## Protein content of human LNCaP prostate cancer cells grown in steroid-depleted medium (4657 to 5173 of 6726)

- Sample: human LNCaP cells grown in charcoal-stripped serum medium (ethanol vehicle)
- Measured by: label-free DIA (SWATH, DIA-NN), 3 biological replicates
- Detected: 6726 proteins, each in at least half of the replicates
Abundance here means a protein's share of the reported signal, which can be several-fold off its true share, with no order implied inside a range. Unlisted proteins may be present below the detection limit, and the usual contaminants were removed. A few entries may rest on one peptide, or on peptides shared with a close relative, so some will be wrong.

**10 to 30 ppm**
- AAMP
- AARS2
- ABHD13
- ABLIM1
- ABRAXAS2
- ACOX3
- ADAT3
- AFF4
- AKAP12
- AKAP17A
- ALG11
- ALG12
- ALG14
- ALKBH4
- ALKBH6
- ANAPC10
- ANKRD40
- ANKRD52
- ANLN
- ANO10
- APH1A
- ARB2A
- ARFRP1
- ARHGAP18
- ARHGAP8
- ARHGEF12
- ARHGEF2
- ARHGEF26
- ARHGEF5
- ATF7IP
- ATG9A
- ATP11B
- ATP7A
- ATP9A
- ATP9B
- ATR
- AURKB
- BAK1
- BARD1
- BBS7
- BBX
- BCAM
- BCAP29
- BCL10
- BDH2
- BPGM
- BRAP
- BRCA1
- BRD1
- BSDC1
- C1GALT1C1
- CAMSAP1
- CAMSAP3
- CASP8
- CASZ1
- CBX4
- CCDC59
- CCDC85C
- CCDC9
- CCNA2
- CD58
- CDC25C
- CDC42BPG
- CDCA5
- CDK2AP1/CDK2AP2
- CENPC
- CGREF1
- CHAC2
- CHCHD1
- CHEK1
- CHMP4C
- CHPF
- CHUK
- CIT
- CKS2
- CLCN3
- CLDN4
- CLDND1
- CMTM4
- CNOT11
- CNPY3
- COMMD9
- CORO1A
- COX16
- CPTP
- CRADD
- CRIPT
- CRLS1
- CRTC1
- CRYAA
- CTDSP1
- CUTC
- CWC22
- CWC27
- CWF19L2
- CYB561D2
- CYREN
- CYSTM1
- CYTH1
- DAG1
- DCP2
- DDX55
- DDX59
- DENND4C
- DERA
- DGKH
- DHRS2
- DHX32
- DIAPH3
- DNAJB2
- DNAL1
- DPH2
- DSEL
- DTD2
- DTL
- DYM
- ECT2
- EFS
- EGLN1
- ELOA
- ELP5
- EMSY
- EP400
- ESRRA
- ETNK1
- EXOC2
- F8A1
- FAM107B
- FAM20B
- FAM83D
- FAM8A1
- FBXL15
- FBXO45
- FBXO7
- FBXW11
- FCSK
- FERMT2
- FIBP
- FIGNL1
- FKBP14
- FNBP1L
- FNDC3A
- FNDC3B
- FNIP1
- FPGT
- FTL
- GBA3
- GCHFR
- GDAP2
- GDE1
- GGCX
- GHDC
- GINS2
- GIT2
- GLB1L2
- GLDC
- GLRX2
- GLT8D1
- GNG12
- GNPTG
- GOLGA4
- GPAT4
- GPATCH1
- GPN1
- GPN3
- GPSM1
- GRAMD1A
- GRPEL2
- GSN
- GTF2H4
- GTPBP3
- GTPBP8
- HDGFL3
- HGFAC
- HGSNAT
- HIRA
- HOMER1
- HPS3
- HPS6
- HS2ST1
- HTT
- HUS1
- ICA1
- IER3IP1
- IFITM3
- IFNGR1
- IFT122
- IFT81
- IGF2BP3
- IKBKB
- INCENP
- INO80C
- INTS2
- INTS6
- INTS8
- IPO13
- IRAK1
- IRAK4
- IRF6
- ITFG1
- ITGA2
- JUND
- KAT8
- KCTD3
- KIF3A
- KLF16
- KTI12
- LAGE3
- LDB1
- LDHD
- LLGL1
- LPIN1
- LRCH1
- LRRC41
- LRRC8D
- LRWD1
- LYRM2
- LYSMD1
- MAEA
- MALSU1
- MALT1
- MAP1A
- MAP4K4
- MAPK12
- MARCHF6
- MCCC1
- MCEE
- MCRIP1
- MDN1
- MED1
- MED14
- MED23
- MED24
- MED25
- MED4
- METTL5
- MGA
- MGAT1
- MGAT5
- MIDEAS
- MIGA2
- MIS12
- MKRN2
- MLST8
- MMADHC
- MOB2
- MOCS1
- MOCS2
- MORC3
- MPLKIP
- MRPS18C
- MSI1
- MTCL2
- MTIF3
- MTMR14
- MTMR9
- MTR
- MTRES1
- MVB12A
- MYC
- MYO18A
- MYO19
- MYO1E
- N4BP1
- NAA38
- NAA40
- NADSYN1
- NBAS
- NCAPG2
- NCAPH2
- NDN
- NDUFA7
- NDUFAF7
- NECAP2
- NF1
- NFIA
- NFKBIB
- NFRKB
- NFYA
- NHLRC3
- NKAP
- NKIRAS2
- NKTR
- NOL12
- NOL3
- NOM1
- NOTCH1
- NPRL3
- NQO1
- NQO2
- NR2C1
- NSMCE4A
- NUDT14
- NUP42
- NXN
- ORC3
- ORC6
- OSBPL2
- OTULINL
- OXR1
- P4HA2
- P4HTM
- PAN2
- PANK3
- PBXIP1
- PDCD2
- PDE4DIP
- PDK2
- PDLIM2
- PDP2
- PDSS1
- PDZD11
- PDZD8
- PEDS1
- PFDN5
- PFKFB4
- PHAF1
- PHF10
- PHF14
- PI4K2B
- PIGX
- PIK3R4
- PINX1
- PLA2G15
- PLEKHA7
- PLEKHD1
- PNISR
- PNKD
- PNKP
- PNPLA4
- PNPLA8
- POLB
- POLR2M
- POLR3E
- POMK
- POMP
- PPCDC
- PPP1R9B
- PPP2R5A
- PPP6R2
- PRELID3B
- PREPL
- PRKRIP1
- PROSER2
- PRR36
- PSRC1
- PTBP2
- PTPN12
- PTPRA
- PXMP2
- PXN
- PYGM
- QSOX1
- RAB17
- RAB19
- RAB26
- RAB43
- RABEP1
- RAD51AP1
- RALBP1
- RALGAPA1
- RB1
- RBM26
- RBPMS
- REPS2
- RHOB
- RMND1
- RNF41
- ROCK1
- ROGDI
- RPAP1
- RPS6KA4
- RPTOR
- RRAS2
- RRN3
- RSF1
- RTN4IP1
- RUNDC1
- RYBP
- S100A13
- SAMD1
- SCAF1
- SEC14L2
- SEC22A
- SEC61A2
- SEL1L3
- SEPTIN10
- SEPTIN6
- SERINC5
- SERPINB7
- SESN2
- SETD1A
- SF3B5
- SFT2D2
- SGF29
- SGPP1
- SGSM1
- SGSM3
- SH3GLB1
- SHOC2
- SIN3B
- SIPA1
- SIRT6
- SIVA1
- SKIC3
- SKP2
- SLC1A4
- SLC25A21
- SLC30A4
- SLC30A5
- SLC30A6
- SLC35B1
- SLC44A1
- SLC46A1
- SLC5A3
- SLFN5
- SLMAP
- SMAP1
- SMDT1
- SMG7
- SMG8
- SNAPC4
- SPECC1
- SPECC1L
- SPIN1
- SPRYD3
- SPTY2D1
- SQLE
- SRBD1
- SRCAP
- SRD5A3
- SRSF8
- SUPT7L
- SWAP70
- SYNE2
- SZRD1
- TACC1
- TAF7
- TAF9
- TAOK1
- TARBP2
- TBC1D22A
- TCEAL1
- TCIRG1
- TDRP
- TEFM
- TENT4B
- TGFBRAP1
- TIMELESS
- TLCD3A
- TLE5
- TLK2
- TMEM184C
- TMEM41A
- TMEM68
- TMPPE
- TMUB1
- TNRC6A
- TOMM40L
- TOP3B
- TOPBP1
- TP53I3
- TRAF2
- TRAF4
- TRAFD1
- TRAPPC13
- TRAPPC8
- TRIM11
- TRIM26
- TRIM27
- TRIM33
- TRMT13
- TSC22D4
- TSEN15
- TSEN2
- TSR3
- TTC39C
- TTF2
- TTI1
- TTI2
- TYW1
- UBE2J2
- UPF3B
- UPRT
- UQCC1
- UQCC2
- URB2
- USP28
- USP40
- UVSSA
- VCPIP1
- VHL
- VIPAS39
- VIRMA
- VPS25
- VPS26C
- VPS37A
- VPS39
- WASHC2A
- WBP4
- WDR48
- WDR81
- WWP1
- YJU2
- YOD1
- ZBTB11
- ZC3H8
- ZDHHC3
- ZDHHC5
- ZKSCAN1
- ZMAT2
- ZMYND8
- ZNF277
- ZNF524
- ZNF768
- ZNFX1
- ZNHIT3